Danio rerio Cullin-5 (cul5a) [F1REN0]

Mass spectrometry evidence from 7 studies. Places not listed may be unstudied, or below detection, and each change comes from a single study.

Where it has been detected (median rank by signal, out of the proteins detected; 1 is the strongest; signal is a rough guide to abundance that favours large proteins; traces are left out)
ventricle; no. 840 of 5000 (1 study)
atrium; no. 1000 of 5300 (1 study)
embryo; no. 1500 of 3800 (1 study)
gastrointestinal tract; no. 1100 of 1700 (1 study)
eye; no. 1700 of 2700 (1 study)
liver; no. 2400 of 5200 (1 study)
PAC2 cells; no. 3000 of 6400 (1 study)
larval trunk; no. 2900 of 5700 (1 study)